## Ubiquitin-associated domain-containing protein 2 (Ubac2) in Mus musculus

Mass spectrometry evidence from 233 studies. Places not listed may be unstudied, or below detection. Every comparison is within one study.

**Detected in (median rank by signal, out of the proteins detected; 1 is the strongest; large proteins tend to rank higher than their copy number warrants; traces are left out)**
• pelvis; #320 of 6100 (1 study)
• forearm bone; #400 of 6400 (1 study)
• femur; #630 of 6200 (1 study)
• tenocytes; #950 of 6200 (1 study)
• cecal submucosal edema; #790 of 2100 (1 study)
• late 1-cell embryo; #1300 of 5200 (2 studies)
• MII oocytes; #1300 of 5200 (2 studies)
• activated CD4+ T cells; #1600 of 4600 (2 studies, 1400 to 1800)
• Neuro-2a cells; #2100 of 7200 (2 studies, 630 to 3500)
• hepatoma cells; #2300 of 8600 (1 study)
• naive CD4+ T cells; #1600 of 4200 (2 studies, 1200 to 2000)
• glomerulus; #2200 of 7200 (2 studies, 2200 to 2300)
• MEF cells; #1900 of 5100 (1 study)
• cortex; #2200 of 6700 (1 study)
• ovary; #2300 of 6900 (2 studies, 1300 to 3400)
• naive CD8+ T cells; #2000 of 4700 (2 studies, 1200 to 2700)
• gonadal white adipocytes; #2500 of 7600 (1 study)
• late 2-cell embryo; #2100 of 5200 (2 studies)
• forebrain excitatory neurons; #2000 of 4700 (1 study)
• round spermatids; #2300 of 6100 (2 studies, 2000 to 2700)
• embryo; #2200 of 5400 (2 studies, 990 to 3400)
• dorsal root ganglion; #2900 of 8800 (2 studies, 2800 to 2900)
• CD8+ T cells; #2500 of 6700 (9 studies, middle half 2300 to 2900)
• adipose tissue; #2600 of 6500 (1 study)
• hippocampal neurons; #2900 of 8000 (1 study)
• C2C12 cells; #2800 of 7200 (1 study)
• astrocytes; #2700 of 6800 (2 studies, 2500 to 2900)
• kidney tubules; #2600 of 6100 (2 studies, 2000 to 3100)
• induced regulatory T cells; #2000 of 3800 (1 study)
• brain endothelial cells; #2800 of 7200 (1 study)
• embryonic fibroblasts; #2700 of 6500 (14 studies, middle half 2400 to 3400)
• blood myeloid cells; #2600 of 6000 (1 study)
• 1-cell embryo; #1700 of 2500 (1 study)
• paw skin; #2900 of 6900 (2 studies, 2900 to 3000)
• embryonic stem cells; #2800 of 6100 (13 studies, middle half 2400 to 3400)
• oocytes; #2200 of 3700 (3 studies, 1600 to 3700)
• microglia; #3000 of 6700 (6 studies, 2700 to 4600)
• intestinal epithelial cells; #3200 of 7300 (1 study)
• BV-2 cells; #3100 of 7100 (2 studies, 1700 to 4600)
• testis; #2900 of 5900 (7 studies, 960 to 6600)
• spermatogonia; #3200 of 7300 (1 study)
• CD4+ T cells; #3200 of 7100 (5 studies, 1100 to 3600)
• Th2 cells; #3200 of 7200 (2 studies, 3100 to 3300)
• Th17 cells; #3000 of 6000 (1 study)
• cortical neurons; #3100 of 6200 (2 studies, 1900 to 4200)
• activated splenocytes; #2800 of 5000 (1 study)
• fibroblasts; #3500 of 7900 (1 study)
• NIH-3T3 cells; #3300 of 6800 (2 studies, 1800 to 4800)
• cardiac outflow tract; #3200 of 6200 (1 study)
• IMG microglial cells; #3500 of 7700 (2 studies, 3100 to 4000)
• liver; #3200 of 6300 (32 studies, middle half 2700 to 3700)
• embryo head; #3500 of 7400 (1 study)
• RAW264.7 cells; #3100 of 5700 (2 studies, 2700 to 3500)
• kidney; #3400 of 6700 (10 studies, middle half 2500 to 4500)
• subcutaneous white adipose tissue; #3400 of 6900 (2 studies, 3400 to 3500)
• thymus; #3700 of 7900 (2 studies, 3000 to 4400)
• spermatocytes; #3500 of 7000 (1 study)
• full-grown oocytes; #2600 of 3800 (2 studies, 2300 to 2900)
• ileum; #3300 of 6100 (1 study)
• heart; #2900 of 4800 (3 studies, 2300 to 4100)
• retina; #2900 of 4800 (7 studies, 2300 to 3700)
• immortalized bone marrow-derived macrophages; #3400 of 6300 (1 study)
• hepatocytes; #3600 of 7100 (2 studies, 3200 to 4000)
• splenic red pulp macrophages; #3400 of 6400 (1 study)
• cytotoxic T cells; #3500 of 6600 (5 studies, 3300 to 3700)
• gastric epithelial cells; #2800 of 4400 (1 study)
• cultured microglia; #3600 of 7000 (1 study)
• natural killer cells; #2900 of 4600 (2 studies, 2700 to 3100)
• B cells; #3400 of 6000 (1 study)
• frontal cortex; #2800 of 4200 (1 study)
• cerebellum; #3600 of 6900 (3 studies, 2500 to 3900)
• brown adipose tissue; #3200 of 5400 (2 studies, 3000 to 3500)
• small intestine; #3400 of 6000 (2 studies)
• dentate gyrus; #3100 of 4700 (1 study)
• sciatic nerve; #3800 of 7000 (3 studies, 3200 to 4400)
• T cells; #3700 of 6800 (2 studies, 3200 to 4200)
• MIN6 cells; #4100 of 8300 (1 study)
• gonadal adipose tissue; #3600 of 6400 (1 study)
• distal colon; #3500 of 6000 (1 study)
• large intestine; #3900 of 7300 (1 study)
• marginal zone B cells; #3300 of 4900 (1 study)
• splenic marginal zone B cells; #3300 of 4900 (1 study)
• anterior presomitic mesoderm; #4100 of 7500 (1 study)
• colon epithelium (Mus musculus with Citrobacter rodentium); #3700 of 6300 (1 study)
• B16-F10 cells; #4000 of 7400 (1 study)
• aorta; #3300 of 4800 (1 study)
• intestine; #4200 of 7800 (2 studies, 3500 to 4900)
• spinal cord macrophages; #4400 of 8400 (1 study)
• small intestine epithelium; #3300 of 4900 (1 study)
• ML-1 cells; #4000 of 7000 (1 study)
• stomach; #4200 of 7700 (2 studies, 3200 to 5200)
• hippocampus; #3900 of 6400 (8 studies, middle half 2400 to 4500)
• brain; #4200 of 7500 (7 studies, 490 to 5100)
• proximal colon; #3700 of 5900 (1 study)
• lung; #4600 of 8800 (4 studies, 3900 to 4700)
• spleen B cells; #3800 of 5900 (2 studies, 3500 to 4100)
• somites; #4300 of 7500 (1 study)
• bEnd.3 cells; #3700 of 5600 (1 study)
• spleen; #4500 of 8200 (4 studies, 3600 to 5100)
• thoracic aorta; #4400 of 7900 (1 study)
• colon; #4800 of 9400 (2 studies, 4500 to 5100)
• bone marrow-derived macrophages; #4000 of 6300 (6 studies, 2900 to 4300)
• colon epithelial cells; #4200 of 6800 (3 studies, 3200 to 4200)
• head; #3800 of 5800 (1 study)
• posterior presomitic mesoderm; #4300 of 7400 (1 study)
• J774A.1 cells; #3900 of 5900 (1 study)
• gastruloids; #3800 of 5500 (1 study)
• BMA3.1A7 cells; #3800 of 5500 (1 study)
• preosteoclasts; #3900 of 5600 (1 study)
• kidney glomerulus; #5000 of 8800 (1 study)
• thalamus; #5100 of 8800 (1 study)
• pluripotent stem cells; #4700 of 7000 (1 study)
• spinal cord stem cell cultures; #4900 of 7700 (1 study)
• cerebral cortex; #5300 of 8600 (1 study)
• glomeruli; #5600 of 9700 (1 study)
• striatum; #5600 of 8800 (1 study)
• visceral adipose tissue; #6000 of 8700 (1 study)
• subcutaneous adipose tissue; #6000 of 8700 (1 study)

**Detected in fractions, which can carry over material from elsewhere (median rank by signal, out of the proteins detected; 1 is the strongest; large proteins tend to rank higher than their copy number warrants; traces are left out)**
• B16-F10 cells, protein aggregates; #320 of 1400 (1 study)
• neocortex, polysomes; #510 of 2000 (1 study)
• C2C12 cells, nucleus; #1200 of 5800 (1 study)
• stem cells, chromatin; #1100 of 4600 (1 study)
• bone marrow, membranes; #1800 of 8500 (1 study)

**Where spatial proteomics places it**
• endoplasmic reticulum; cortical neurons, primary neurons, kidney, liver

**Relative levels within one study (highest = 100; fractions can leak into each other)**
• late 1-cell embryo 100, MII oocytes 93, 4-cell embryo 48, late 2-cell embryo 48, down to morula 27
• fractions of neural stem cells: nucleus 100, whole 98, cytosol 23
• fractions of 4T1 cells: small extracellular vesicles 100, blebbisomes 18, 2800 g pellet 13, motile vesicles 13, down to large extracellular vesicles 11

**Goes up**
• primary B cells from mouse lymph nodes; MYCi361 vs untreated, both activated: 2.9× (n=3)
• B cells purified from lymph nodes of adult C57BL/6 mice; anti-CD40 (40 h) vs naive: 1.7× (n=3)
• membrane fraction of bone marrow cells from INR leukemic mice co-cultured with bone marrow endothelial cells; Compound 27 Elovl1 inhibitor (7 days) vs vehicle: 1.6× (n=3)
• in vitro activated cytotoxic T lymphocytes from mouse, maintained in IL-2; Usp30 knockout vs wild type, IL-2 maintained: 1.6× (n=4)
• mouse embryonic fibroblasts and early iPSC colonies during reprogramming with Yamanaka factors; CYLD-deficient vs wild-type, day 3 of reprogramming: 1.5× (n=3)
• cytoplasmic fraction of livers from 3-month-old C57BL/6 mice; hepatocyte-specific Atg7 knockout vs control: 4.4×
• cytoplasmic fraction of livers from 3-month-old C57BL/6 mice; hepatocyte Atg7 knockout with p62 S351A vs control: 2.5×
• cytoplasmic fraction of livers from 3-month-old C57BL/6 mice; hepatocyte Atg7 knockout with p62 T352A vs control: 3.1×
• oocytes isolated from mouse ovaries; postnatal day 15 vs day 10: 2.4× (n=6)
• pancreas of mice; cerulein-induced acute pancreatitis vs sham: 1.6× (n=6)
• primary hepatocytes isolated from liver of adult male C57BL/6NTac mice and 2D-cultured vs liver of adult male C57BL/6NTac mice; 24 h 2D culture of primary hepatocytes vs whole liver: quantified only in Cultured 24 h (n=8)
• sorted male germ cells from mouse testis; round spermatids vs late diplotene spermatocytes: 1.6× (n=3)
• sorted male germ cells from mouse testis; zygotene vs leptotene spermatocytes: 2× (n=3)

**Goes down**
• primary B cells from mouse lymph nodes, activated in culture; LPS + IL-4 stimulation vs naive: 4.8× (n=3)
• primary B cells from mouse lymph nodes; activated vs naive: 2.2× (n=3)
• CD19+ B cells sorted from lymph nodes of adult C57BL/6 mice; LPS and IL-4 (24 h) vs naive: 1.7× (n=3)
• B cells purified from lymph nodes of adult C57BL/6 mice; anti-CD40 + IL-4 (40 h) vs naive: 4.8× (n=3)
• B cells purified from lymph nodes of adult C57BL/6 mice; anti-IgM (40 h) vs naive: 2× (n=3)
• B cells purified from lymph nodes of adult C57BL/6 mice; anti-IgM + anti-CD40 (40 h) vs naive: 3× (n=3)
• B cells purified from lymph nodes of adult C57BL/6 mice; anti-IgM + anti-CD40 + IL-4 (40 h) vs naive: 5× (n=3)
• B cells purified from lymph nodes of adult C57BL/6 mice; anti-IgM + IL-4 (40 h) vs naive: 4.2× (n=3)
• CD8+ T cells from wild-type mice; CD3/CD28 stimulation for 48 h vs not stimulated, Foxk1 knockout: 2× (n=4)
• mouse oocytes and preimplantation embryos; late 2-cell embryo vs late 1-cell embryo: 2× (n=3)
• cytoplasmic fraction of livers from 3-month-old C57BL/6 mice; p62 T352A knock-in vs p62 wild type, both with hepatocyte Atg7 knockout: 2.1×
• allograft tumors of mouse melanoma cells grown in C57BL/6 mice; Ndufs4 knockout vs non-targeting control: 1.4× (n=4)
• oocyte-like cells (mini-oocytes) induced in culture from mouse embryonic stem cells vs fully grown oocytes collected from ovaries of mice; 4F mini-oocytes (day 21) vs in vivo fully grown oocytes: 5.1× (n=3)
• oocyte-like cells (mini-oocytes) induced in culture from mouse embryonic stem cells vs fully grown oocytes collected from ovaries of mice; 8F mini-oocytes (day 21) vs in vivo fully grown oocytes: 5× (n=3)
• polysome fraction from neocortex of CD-1 mice; E17 vs E15.5: 1.6× (n=3)

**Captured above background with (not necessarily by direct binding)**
• streptavidin pull-downs of biotinylated proteins from isolated cortical blood vessels of adult mice with astrocyte-specific AAV expression; astrocyte TurboID endfoot pull-down vs tdTomato control pull-down, both PBS-injected: quantified only in TurboID PBS (n=3)
• streptavidin pull-downs of biotinylated proteins from isolated cortical blood vessels of adult mice with astrocyte-specific AAV expression; astrocyte TurboID endfoot pull-down vs tdTomato control pull-down, both LPS-injected: quantified only in TurboID LPS (n=3)
• anti-FLAG pull-downs from Eif4a2-knockout mouse embryonic stem cells; FLAG-Eif4a2 PTC pull-down vs empty FLAG vector: 6.3× (n=3)
• streptavidin pull-downs of APEX2-biotinylated proteins from the substantia nigra pars compacta of adult mice with Anxa1-Cre-targeted dopamine neurons; Anxa1-Cre APEX2 pull-down vs Cre-negative control, Lrrk2 G2019S vehicle: 400× (n=3)

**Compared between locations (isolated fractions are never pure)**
• extracellular vesicles from mouse 4T1 breast cancer cells; MoVes vs small EVs: 5.4× lower (n=3)
• mouse neural stem cells; nucleus vs cytosol: 3.8× higher (n=4)
• Mus musculus; pDC vs cDC2: 3.2× lower (n=4)
• Mus musculus T-cell blasts; exosomes vs parental cell lysate: 50× higher (n=3)
• Mus musculus T-cell blasts; TIS vs parental cell lysate: 4.6× higher (n=3)
• Mus musculus T-cell blasts; exosomes vs parental cell lysate: 13× higher (n=3)